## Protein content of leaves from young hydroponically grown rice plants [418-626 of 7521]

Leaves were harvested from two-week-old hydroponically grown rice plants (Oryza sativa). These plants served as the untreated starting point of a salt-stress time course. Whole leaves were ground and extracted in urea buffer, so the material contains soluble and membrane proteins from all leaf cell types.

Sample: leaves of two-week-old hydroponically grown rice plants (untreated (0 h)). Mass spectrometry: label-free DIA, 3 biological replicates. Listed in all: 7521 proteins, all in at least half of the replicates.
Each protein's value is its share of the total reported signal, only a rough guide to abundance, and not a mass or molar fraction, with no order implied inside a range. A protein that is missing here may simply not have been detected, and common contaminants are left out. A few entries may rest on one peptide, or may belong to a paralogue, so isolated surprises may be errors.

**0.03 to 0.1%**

| gene | description |
| --- | --- |
| 4CL3 | 4-coumarate--CoA ligase 3 |
| ACLA-3 | ATP-citrate synthase alpha chain protein 3 |
| ADF4 | Actin-depolymerizing factor 4 |
| ADI1 | Ferredoxin-1, chloroplastic |
| B7ESX6 | cDNA clone:J033089A08, full insert sequence |
| BADH2 | Betaine aldehyde dehydrogenase 2 |
| CAD8C | Probable cinnamyl alcohol dehydrogenase 8C |
| CARB | Carbamoyl phosphate synthase arginine-specific large chain, chloroplastic |
| CEBIP | Chitin elicitor-binding protein |
| CLPC1 | Chaperone protein ClpC1, chloroplastic |
| CML7 | Probable calcium-binding protein CML7 |
| CPX | Oxygen-dependent coproporphyrinogen-III oxidase, chloroplastic |
| DHAR2 | Probable glutathione S-transferase DHAR2, chloroplastic |
| FRK1 | Fructokinase-1 |
| GDH2 | Glutamate dehydrogenase 2, mitochondrial |
| GRC2 | Glutathione reductase, cytosolic |
| LOC_Os03g28160 | Jacalin-like lectin domain containing protein, expressed |
| LOC_Os10g35010 | Chloroplast inner envelope protein, putative, expressed |
| LOC_Os12g10610 | 50S ribosomal protein L14, chloroplastic |
| LOC_Os12g42550 | Methyl-CpG binding domain containing protein, expressed |
| MFP | Peroxisomal fatty acid beta-oxidation multifunctional protein |
| NSF | Vesicle-fusing ATPase |
| OJ1004_A05.35 | Os02g0612900 protein |
| OJ1077_A12.23 | Peroxidase |
| OJ1150_A11.19-1 | Nucleic acid-binding protein-like |
| OJ1191_A10.119 | peptidylprolyl isomerase |
| OJ1208D02.5 | Glucan 1,3-beta-glucosidase |
| OJ1316_A04.115 | Os07g0647500 protein |
| OJ1339_F05.116 | Os07g0625800 protein |
| OJ1679_B08.8-1 | aspartate--tRNA ligase |
| OJ1705_E12.26 | Citrate synthase |
| OPR7 | 12-oxophytodienoate reductase 7 |
| Os01g0191500 | Mitochondrial processing peptidase |
| Os01g0238600 | Os01g0238600 protein |
| Os01g0312500 | Pectinesterase |
| Os01g0502700 | Probable histone H2A.5 |
| Os01g0505400 | 2-hydroxyacyl-CoA lyase |
| Os01g0615300 | Os01g0615300 protein |
| Os01g0720500 | Chlorophyll a-b binding protein, chloroplastic |
| Os01g0817700 | phosphoglycerate mutase (2,3-diphosphoglycerate-independent) |
| Os01g0839900 | Os01g0839900 protein |
| Os01g0866500 | inorganic diphosphatase |
| Os01g0938900 | Nascent polypeptide associated complex alpha chain |
| Os02g0102900 | Os02g0102900 protein |
| Os02g0234500 | Os02g0234500 protein |
| Os02g0285300 | DREPP2 protein |
| Os02g0325100 | 26S proteasome regulatory particle triple-A ATPase subunit3 |
| Os02g0332200 | T-complex protein 1 subunit delta |
| Os02g0519900 | Os02g0519900 protein |
| Os02g0523500 | Ribonuclease |
| Os02g0626400 | Phenylalanine ammonia-lyase |
| Os02g0662100 | Os02g0662100 protein |
| Os02g0729400 | Os02g0729400 protein |
| Os02g0736400 | dihydropyrimidine dehydrogenase (NADP(+)) |
| Os02g0767500 | Mitochondrial phosphate transporter |
| Os03g0100200 | 4a-hydroxytetrahydrobiopterin dehydratase |
| Os03g0139100 | Os03g0139100 protein |
| Os03g0250801 | Os03g0250801 protein |
| Os03g0267300 | Fructose-1,6-bisphosphatase, chloroplastic |
| Os03g0278000 | UDP-glucuronate decarboxylase |
| Os03g0405500 | Probable nucleoredoxin 1-1 |
| Os03g0711400 | Coatomer subunit alpha-1 |
| Os04g0212700 | Os04g0212700 protein |
| Os04g0349500 | 40S ribosomal protein S8 |
| Os04g0374400 | Os04g0374400 protein |
| Os04g0485300 | Glucose-6-phosphate 1-dehydrogenase |
| Os04g0499300 | Eukaryotic translation initiation factor isoform 4G-1 |
| Os04g0688500 | Peroxidase |
| Os05g0110300 | Os05g0110300 protein |
| Os05g0155100 | Cytoplasmic ribosomal protein L18 |
| Os05g0155601 | Importin subunit alpha-1b |
| Os05g0208000 | 2-oxoglutarate/malate translocator |
| Os05g0304400 | Guanosine nucleotide diphosphate dissociation inhibitor |
| Os05g0429400 | Cellular retinaldehyde-binding/triple function |
| Os05g0432700 | Os05g0432700 protein |
| Os05g0445500 | Os05g0445500 protein |
| Os05g0489200 | Os05g0489200 protein |
| Os05g0543200 | Os05g0543200 protein |
| Os06g0118700 | Nucleoid DNA-binding protein cnd41 |
| Os06g0119600 | Os06g0119600 protein |
| Os06g0264300 | Ubiquitin receptor RAD23 |
| Os06g0264800 | Os06g0264800 protein |
| Os06g0320500 | Chlorophyll a-b binding protein, chloroplastic |
| Os06g0538000 | T-complex protein 1 subunit gamma |
| Os06g0562600 | T-complex protein 1 subunit epsilon |
| Os06g0602400 | DEAD-box ATP-dependent RNA helicase 52A |
| Os06g0604200 | Phospholipase D |
| Os06g0701400 | Large ribosomal subunit protein P3 |
| Os06g0714100 | NADH dehydrogenase [ubiquinone] 1 beta subcomplex subunit 9 |
| Os06g0729650 | Photosystem II stability/assembly factor |
| Os07g0539900 | Os07g0539900 protein |
| Os07g0549700 | Probable V-type proton ATPase subunit H |
| Os07g0609000 | Os07g0609000 protein |
| Os07g0662500 | Elongation factor 1-beta |
| Os07g0674200 | Large ribosomal subunit protein eL22 |
| Os08g0139200 | NAD(P)H dehydrogenase (quinone) |
| Os08g0282400 | Alpha-soluble NSF attachment protein |
| Os08g0327400 | Enoyl-[acyl-carrier-protein] reductase [NADH] 1, chloroplastic |
| Os08g0416100 | DEAD-box ATP-dependent RNA helicase 29 |
| Os08g0447000 | D-3-phosphoglycerate dehydrogenase |
| Os09g0115400 | Polyadenylate-binding protein |
| Os09g0277800 | Enoyl-[acyl-carrier-protein] reductase [NADH] 2, chloroplastic |
| Os09g0279500 | Os09g0279500 protein |
| Os09g0446800 | formate--tetrahydrofolate ligase |
| Os09g0506000 | Purple acid phosphatase |
| Os09g0509200 | Pyruvate dehydrogenase E1 component subunit beta-2, mitochondrial |
| Os10g0109300 | Peroxidase |
| Os10g0416800 | Os10g0416800 protein |
| Os10g0502000 | Os10g0502000 protein |
| Os11g0104900 | Clathrin heavy chain 1 |
| Os11g0127800 | Os11g0127800 protein |
| Os11g0148500 | Pyruvate kinase 1, cytosolic |
| Os12g0265100 | Os12g0265100 protein |
| Os12g0406200 | Small ribosomal subunit protein eS1 |
| Os12g0607100 | protein-synthesizing GTPase |
| Os12g0616900 | Pyruvate dehydrogenase E1 component subunit beta-3, chloroplastic |
| OSJNBb0021O11.27 | Uncharacterized protein |
| OSJNBb0046O12.33 | Glycosyltransferase |
| OsJ_00159 | Fructose-bisphosphate aldolase |
| OsJ_02623 | PsbP C-terminal domain-containing protein |
| OsJ_04395 | Calreticulin |
| OsJ_06467 | GST C-terminal domain-containing protein |
| OsJ_07840 | tripeptidyl-peptidase II |
| OsJ_10958 | Uncharacterized protein |
| OsJ_11458 | Uncharacterized protein |
| OsJ_13305 | Uncharacterized protein |
| OsJ_16892 | Cupin type-1 domain-containing protein |
| OsJ_17184 | Dihydrolipoyl dehydrogenase |
| OsJ_18465 | 'putative endo-1,31,4-beta-D-glucanase |
| OsJ_18495 | Peptide-methionine (R)-S-oxide reductase |
| OsJ_22426 | T-complex protein 1 subunit eta |
| OsJ_24405 | Uncharacterized protein |
| OsJ_25435 | Peptidase A1 domain-containing protein |
| OsJ_30622 | Uncharacterized protein |
| OsJ_31050 | ATP synthase subunit gamma, mitochondrial |
| OSL2 | Gamma-aminobutyrate transaminase 1, mitochondrial |
| P0001A07.7 | Uncharacterized protein |
| P0048D08.132 | Os07g0516200 protein |
| P0437H03.132 | Citrate synthase |
| P0438G07.127 | Os07g0290200 protein |
| P0452F10.23-1 | D-isomer specific 2-hydroxyacid dehydrogenase |
| P0519E12.113 | 29 kDa ribonucleoprotein A, chloroplast |
| P0655A07.5-2 | Peptidyl-prolyl cis-trans isomerase |
| P0710F09.103 | Acetyltransferase component of pyruvate dehydrogenase complex |
| PAC1A/Os06g0177100 | Proteasome subunit alpha type-4-1 |
| PAD1 | Proteasome subunit alpha type-7-B |
| PAG1 | Proteasome subunit alpha type-3 |
| PBF1 | Proteasome subunit beta type-1 |
| PDX11 | Probable pyridoxal 5'-phosphate synthase subunit PDX1.1 |
| PLD1 | Phospholipase D alpha 1 |
| POX22.3 | Peroxidase 22.3 |
| psbE | Cytochrome b559 subunit alpha |
| RPE | Ribulose-phosphate 3-epimerase, chloroplastic |
| RPS16A | Small ribosomal subunit protein uS9 |
| SAM1 | S-adenosylmethionine synthase 1 |
| SODA | Superoxide dismutase [Mn], mitochondrial |
| SUMO1 | Small ubiquitin-related modifier 1 |
| TPS46 | Sesquiterpene synthase |
| TUBB6 | Tubulin beta-6 chain |
| TUBB7 | Tubulin beta-7 chain |
| UGD3 | UDP-glucose 6-dehydrogenase 3 |
| VIPP1 | Membrane-associated protein VIPP1, chloroplastic |
| VLN2 | Villin-2 |

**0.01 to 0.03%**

| symbol | protein |
| --- | --- |
| A0A0R7VIM3 | Cysteine proteinase inhibitor |
| B1150F11.18-1 | S-formylglutathione hydrolase |
| GAPC3 | Glyceraldehyde-3-phosphate dehydrogenase 3, cytosolic |
| LOC_Os11g18730 | Beta-D-xylosidase |
| NTF2 | Nuclear transport factor 2 |
| OJ1119_B04.29 | Small ribosomal subunit protein uS5 |
| Os02g0321900 | Ribosomal protein |
| Os02g0779200 | Os02g0779200 protein |
| Os03g0227000 | Coatomer subunit gamma-1 |
| Os03g0247000 | Os03g0247000 protein |
| Os03g0284400 | Os03g0284400 protein |
| Os03g0417800 | Protein SPIRAL1-like 1 |
| Os03g0737000 | Os03g0737000 protein |
| Os04g0605900 | Os04g0605900 protein |
| Os05g0147400 | Chaperonin |
| Os05g0375400 | 'putative beta-1,3-glucanase |
| Os05g0516600 | GTP-binding protein Rab7a |
| Os05g0595400 | Nucleoside diphosphate kinase |
| Os06g0196300 | Peroxiredoxin Q, chloroplastic |
| Os06g0486000 | non-specific serine/threonine protein kinase |
| Os07g0468100 | Glutathione S-transferase |
| Os08g0135900 | Tryptophan synthase |
| Os08g0225000 | 3-hydroxyacyl-[acyl-carrier-protein] dehydratase |
| Os08g0379400 | Os08g0379400 protein |
| Os08g0562100 | malate dehydrogenase (NADP(+)) |
| Os08g0562700 | Puromycin-sensitive aminopeptidase |
| Os10g0492000 | Os10g0492000 protein |
| Os11g0174000 | Coatomer subunit beta-1 |
| Os12g0106000 | Ferritin |
| Os12g0280050 | Os12g0280050 protein |
| OSJNBa0027J18.17 | Expressed protein |
| OSJNBa0052F07.24 | Histone-like protein |
| OSJNBb0073N24.11 | Hypersensitivity-related (Hsr)protein |
| OsJ_01863 | SCP domain-containing protein |
| OsJ_02582 | Uncharacterized protein |
| OsJ_10878 | Large ribosomal subunit protein uL6 alpha-beta domain-containing protein |
| OsJ_19022 | Proteasome subunit alpha type |
| OsJ_26372 | Photosystem II 10 kDa polypeptide, chloroplastic |
| OsJ_32925 | 2-isopropylmalate synthase |
| P0479C08.106 | High mobility group I/Y (HMGI/Y protein) |
| PIOX | Alpha-dioxygenase PIOX |
| PORB | Protochlorophyllide reductase B, chloroplastic |
| RBBI3.3 | Bowman-Birk type bran trypsin inhibitor |
| RBCS | Ribulose bisphosphate carboxylase small subunit, chloroplastic |
| rps19-A | Small ribosomal subunit protein uS19c |
| RPT1A/RPT1B | 26S proteasome regulatory subunit 7A |